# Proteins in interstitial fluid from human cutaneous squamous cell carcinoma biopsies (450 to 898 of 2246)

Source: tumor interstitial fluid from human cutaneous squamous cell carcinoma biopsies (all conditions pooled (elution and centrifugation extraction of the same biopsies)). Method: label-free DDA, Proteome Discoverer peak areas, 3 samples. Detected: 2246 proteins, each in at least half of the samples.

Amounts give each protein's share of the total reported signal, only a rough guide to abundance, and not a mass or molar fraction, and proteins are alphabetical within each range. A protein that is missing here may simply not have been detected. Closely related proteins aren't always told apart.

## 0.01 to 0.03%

- A1BG
- AARS1
- ABCA8
- ABR
- ACLY
- ACOT7
- ACP1
- ACTN2
- ACTR1A
- ADIRF
- AGT
- AHSA1
- AIF1
- AIMP1
- AK1
- AK2
- ALDH9A1
- AMBP
- AMOT
- ANXA11
- ANXA8
- APOB
- APOL2
- ARHGAP1
- ATF1
- ATIC
- ATP2B2
- ATP6V1G1
- AZGP1
- AZU1
- BASP1
- BOLA2
- BTF3
- BTF3L4
- BZW1
- C9
- CA1
- CAB39
- CACYBP
- CAPN2
- CAPZA2
- CASP1
- CAT
- CBR3
- CCT2
- CCT4
- CCT5
- CCT6A
- CCT6B
- CCT7
- CD163
- CDH1
- CFHR1
- CIRBP
- CKB
- CKMT1A
- CLC
- CLCA2
- CLIC4
- CLTB
- CLU
- CNBP
- CNN2
- COL6A3
- COMT
- COPA
- COPB1
- COPB2
- CORO1B
- COX17
- CPNE1
- CPNE3
- CPPED1
- CRKL
- CSRP1
- CTNNBIP1
- CTSC
- CTTN
- CYFIP1
- DARS1
- DBNL
- DCTN2
- DDB1
- DDT
- DDX17
- DDX39B
- DNAJB1
- DNAJC8
- DPP3
- DSC2
- DSG3
- DSP
- DYNC1H1
- DYNC1I2
- DYNLL2
- EIF1
- EIF2S1
- EIF2S2
- EIF3A
- EIF3B
- EIF3C
- EIF3E
- EIF3G
- EIF3J
- EIF3K
- EIF3L
- EIF4A2
- EIF4B
- EIF4E
- EIF4G1
- EIF5
- EIF6
- ELANE
- ELOB
- ELOC
- ENSA
- ERH
- ERO1A
- ERP44
- ETF1
- EWSR1
- FASN
- FBLN1
- FDPS
- FER1L4
- FERMT3
- FKBP3
- FKBP4
- FUBP1
- FUS
- G6PD
- GARS1
- GBP3
- GBP5
- GDI1
- GET3
- GFUS
- GGCT
- GLOD4
- GLRX
- GLRX3
- GLTP
- GLUL
- GMFB
- GMFG
- GNPDA1
- GORASP2
- GOT1
- GPX1
- GRB2
- GRN
- GSPT1
- GSR
- GSS
- GYG1
- H2BC12
- H4C1
- HARS1
- HCLS1
- HEBP2
- HNRNPAB
- HNRNPDL
- HNRNPF
- HNRNPH1
- HNRNPL
- HNRNPM
- HPRT1
- HRG
- HSPA2
- IDO1
- IFI16
- IFIT3
- IFT25
- IGHV4-4
- IGKV2-40
- IGKV3D-7
- IGLV3-19
- IGLV4-69
- IGLV7-46
- IL18
- IL1RN
- IL36G
- ILF3
- INPP1
- ITIH1
- ITIH2
- ITIH4
- JCHAIN
- JPT2
- KCNS2
- KHDRBS1
- KIF5B
- KPNB1
- KRT1
- KRT39
- KRT9
- KTN1
- KYNU
- LAD1
- LAMA2
- LDHAL6B
- LDHC
- LEKR1
- LGALS3
- LRRC59
- LRRFIP1
- LYPLA1
- MACIR
- MAPK1
- MARCKSL1
- MDH2
- MPO
- MTAP
- MVP
- MX1
- MYDGF
- NAP1L4
- NAPRT
- NARS1
- NASP
- NCCRP1
- NEFM
- NHERF1
- NIBAN2
- NONO
- NOP56
- NPC2
- NPEPPS
- NRDC
- NUDC
- NUDT5
- OLA1
- OSTF1
- PAFAH1B1
- PAK2
- PCBP2
- PCMT1
- PCNA
- PDCD6IP
- PDIA4
- PDIA6
- PEPD
- PFDN2
- PFKL
- PFKP
- PGLS
- PGM1
- PHLDB1
- PHPT1
- PITPNB
- PLEC
- PLEK
- PPA2
- PPP1CB
- PPP1R14B
- PPP2CA
- PREP
- PRKAR1A
- PRKCSH
- PRKDC
- PRMT1
- PSMA2
- PSMB10
- PSMB2
- PSMB3
- PSMB4
- PSMB7
- PSMC2
- PSMC3
- PSMD10
- PSMD11
- PSMD12
- PSMD13
- PSMD2
- PSMD3
- PSMD6
- PSMD9
- PTBP1
- PTGR1
- PTPA
- PYGB
- RAB14
- RAB1A
- RAB1B
- RAB2A
- RAC2
- RARS1
- RBM8A
- RBP1
- RCC2
- RNPEP
- RPL11
- RPL13
- RPL13A
- RPL15
- RPL17
- RPL18
- RPL19
- RPL23
- RPL26
- RPL27A
- RPL29
- RPL3
- RPL31
- RPL32
- RPL38
- RPL4
- RPL6
- RPL7
- RPL7A
- RPL8
- RPS10
- RPS11
- RPS14
- RPS15A
- RPS16
- RPS2
- RPS20
- RPS21
- RPS25
- RPS4X
- RPS5
- RPS6
- RPS7
- RPS9
- RTCB
- RTN4
- S100A13
- S100A16
- S100B
- SAMHD1
- SARNP
- SBDS
- SBSN
- SCRN1
- SEPTIN2
- SEPTIN9
- SERPINA3
- SERPINB13
- SERPINB9
- SERPINF1
- SERPING1
- SFPQ
- SMC1A
- SND1
- SNRPA
- SNRPB
- SNRPD3
- SNX2
- SNX3
- SNX6
- SOD2
- SPATS2L
- SPRR3
- SRP14
- SRP9
- SRSF7
- STAT3
- STRAP
- SUMO1
- TARS1
- TAX1BP3
- TCP1
- TFG
- THAP1
- TMA7
- TNKS1BP1
- TNPO1
- TPD52
- TSN
- TTN
- TUBA1C
- TWF1
- TWF2
- TXNDC5
- TXNL1
- U2AF2
- U2SURP
- UBA6
- UBE2D3
- UBE2K
- UBE2L6
- UBE2M
- UBE2O
- UCHL3
- UFC1
- UFM1
- UGDH
- USP14
- USP5
- VAPA
- VARS1
- VASP
- VPS29
- VPS35
- VTN
- XPNPEP1
- YARS1
- YBX3
- ZC3H15
- ZFR
- ZYX

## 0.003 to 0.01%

- ACAT2
- AFAP1L1
- API5
- ARFIP1
- BAG5
- CAVIN1
- CHCHD2
- COG3
- COPG1
- DIAPH1
- DNASE1L3
- EIF3D
- ELAVL1
- EML4
- EPRS1
- GART
- HSPE1
- HYPK
- LIMA1
- LMNA
- MAGOH
- MYH11
- NDRG2
- NIT2
- PDAP1
- PPP1CA
- PRTN3
- PSMC1
- PTRHD1
- RAB10
- RAD23A
- REXO2
- RPL10
- RPL14
- RPL27
- RPS13
- RPS18
- RPS27
- SERPINB6
- SNRPE
- SRM
- STXBP2
- TARDBP
- TBCB
- TGM3
- TRIP11
- USO1